## West Nile virus infection versus mock in human SK-N-SH neuroblastoma cells

SK-N-SH human neuroblastoma cells infected for 48 hours with West Nile virus strain IS98 at a multiplicity of infection of 1 were compared with mock-infected cells. West Nile virus is a mosquito-borne flavivirus that can infect neurons and cause encephalitis. Host cells typically respond to it with an interferon-driven antiviral program.

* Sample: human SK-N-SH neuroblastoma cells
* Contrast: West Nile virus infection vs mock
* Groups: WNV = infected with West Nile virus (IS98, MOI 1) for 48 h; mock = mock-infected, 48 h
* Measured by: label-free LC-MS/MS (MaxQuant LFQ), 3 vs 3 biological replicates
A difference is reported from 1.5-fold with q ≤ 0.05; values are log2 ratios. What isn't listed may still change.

Of 3139 proteins compared, 13 were higher and 43 lower in “WNV” than in “mock”.

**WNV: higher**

| Gene name | Accession | Name | Organism | Log2 ratio | Replicates agreeing |
| --- | --- | --- | --- | --- | --- |
| P06935 | P06935 | Genome polyprotein | West Nile virus | +13.1 | 3/3 |
| IFIT1 | P09914 | Antiviral innate immune response effector IFIT1 | Homo sapiens | +4.0 | 3/3 |
| ARSB | P15848 | Arylsulfatase B | Homo sapiens | +3.6 | 3/3 |
| OAS3 | Q9Y6K5 | 2'-5'-oligoadenylate synthase 3 | Homo sapiens | +1.7 | 3/3 |
| STAT1 | P42224 | Signal transducer and activator of transcription 1-alpha/beta | Homo sapiens | +1.4 | 3/3 |
| UAP1 | Q16222 | UDP-N-acetylhexosamine pyrophosphorylase | Homo sapiens | +1.0 | 3/3 |
| APOL2 | Q9BQE5 | Apolipoprotein L2 | Homo sapiens | +0.9 | 3/3 |
| HDLBP | Q00341 | Vigilin | Homo sapiens | +0.9 | 3/3 |
| HK2 | P52789 | Hexokinase-2 | Homo sapiens | +0.9 | 3/3 |
| UBAP2L | Q14157 | Ubiquitin-associated protein 2-like | Homo sapiens | +0.8 | 3/3 |
| YBX1 | P67809 | Y-box-binding protein 1 | Homo sapiens | +0.7 | 3/3 |
| PURB | Q96QR8 | Transcriptional regulator protein Pur-beta | Homo sapiens | +0.7 | 3/3 |
| ZC3HAV1 | Q7Z2W4 | Zinc finger CCCH-type antiviral protein 1 | Homo sapiens | +0.7 | 3/3 |

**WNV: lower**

| Gene | Accession | Name | Log2 ratio | Replicates agreeing |
| --- | --- | --- | --- | --- |
| RBM5 | P52756 | RNA-binding protein 5 | -2.5 | 3/3 |
| PRRX1 | P54821 | Paired mesoderm homeobox protein 1 | -2.0 | 3/3 |
| WASF2 | Q9Y6W5 | Actin-binding protein WASF2 | -1.8 | 3/3 |
| FADS2 | O95864 | Acyl-CoA 6-desaturase | -1.7 | 3/3 |
| LRSAM1 | Q6UWE0 | E3 ubiquitin-protein ligase LRSAM1 | -1.7 | 2/2 |
| MAN2B1 | O00754 | Lysosomal alpha-mannosidase | -1.5 | 3/3 |
| C8orf82 | Q6P1X6 | UPF0598 protein C8orf82 | -1.5 | 3/3 |
| HARS2 | P49590 | Histidine--tRNA ligase, mitochondrial | -1.4 | 3/3 |
| PBXIP1 | Q96AQ6 | Pre-B-cell leukemia transcription factor-interacting protein 1 | -1.4 | 3/3 |
| EDIL3 | O43854 | EGF-like repeat and discoidin I-like domain-containing protein 3 | -1.4 | 3/3 |
| TOM1L2 | Q6ZVM7 | TOM1-like protein 2 | -1.3 | 3/3 |
| CTHRC1 | Q96CG8 | Collagen triple helix repeat-containing protein 1 | -1.3 | 3/3 |
| GFM2 | Q969S9 | Ribosome-releasing factor 2, mitochondrial | -1.2 | 3/3 |
| GLG1 | Q92896 | Golgi apparatus protein 1 | -1.2 | 3/3 |
| PLD3 | Q8IV08 | 5'-3' exonuclease PLD3 | -1.2 | 3/3 |
| COL3A1 | P02461 | Collagen alpha-1(III) chain | -1.2 | 3/3 |
| LRP1 | Q07954 | Prolow-density lipoprotein receptor-related protein 1 | -1.2 | 3/3 |
| PDCD4 | Q53EL6 | Programmed cell death protein 4 | -1.2 | 3/3 |
| KCMF1 | Q9P0J7 | E3 ubiquitin-protein ligase KCMF1 | -1.2 | 3/3 |
| HSDL1 | Q3SXM5 | Inactive hydroxysteroid dehydrogenase-like protein 1 | -1.1 | 3/3 |
| COL1A1 | P02452 | Collagen alpha-1(I) chain | -1.1 | 3/3 |
| DNASE2 | O00115 | Deoxyribonuclease-2-alpha | -1.0 | 3/3 |
| PPT1 | P50897 | Palmitoyl-protein thioesterase 1 | -1.0 | 3/3 |
| NEU1 | Q99519 | Sialidase-1 | -1.0 | 3/3 |
| SCPEP1 | Q9HB40 | Retinoid-inducible serine carboxypeptidase | -1.0 | 3/3 |
| LAMTOR5 | O43504 | Ragulator complex protein LAMTOR5 | -1.0 | 3/3 |
| SDCBP | O00560 | Syntenin-1 | -1.0 | 3/3 |
| CPD | O75976 | Carboxypeptidase D | -0.9 | 3/3 |
| GNS | P15586 | N-acetylglucosamine-6-sulfatase | -0.9 | 3/3 |
| HAX1 | O00165 | HCLS1-associated protein X-1 | -0.9 | 3/3 |
| U2SURP | O15042 | U2 snRNP-associated SURP motif-containing protein | -0.9 | 3/3 |
| CTSA | P10619 | Lysosomal protective protein | -0.8 | 3/3 |
| CTSB | P07858 | Cathepsin B | -0.8 | 3/3 |
| PSAP | P07602 | Prosaposin | -0.8 | 3/3 |
| NDUFA5 | Q16718 | NADH dehydrogenase [ubiquinone] 1 alpha subcomplex subunit 5 | -0.7 | 3/3 |
| ADD1 | P35611 | Alpha-adducin | -0.7 | 3/3 |
| OCIAD1 | Q9NX40 | OCIA domain-containing protein 1 | -0.7 | 3/3 |
| HEXA | P06865 | Beta-hexosaminidase subunit alpha | -0.7 | 3/3 |
| SYNPO2 | Q9UMS6 | Synaptopodin-2 | -0.7 | 3/3 |
| GBA1 | P04062 | Lysosomal acid glucosylceramidase | -0.7 | 3/3 |
| LGALS3BP | Q08380 | Galectin-3-binding protein | -0.7 | 3/3 |
| PCOLCE | Q15113 | Procollagen C-endopeptidase enhancer 1 | -0.6 | 3/3 |
| NUCB1 | Q02818 | Nucleobindin-1 | -0.6 | 3/3 |

Besides the viral polyprotein, the interferon-stimulated proteins IFIT1, OAS3, STAT1 and ZC3HAV1 rise. Many of the proteins that fall are lysosomal enzymes or lysosome-associated proteins, including lysosomal alpha-mannosidase, DNase II, palmitoyl-protein thioesterase 1, sialidase-1, prosaposin and N-acetylglucosamine-6-sulfatase. Collagens I and III and CTHRC1 also decrease.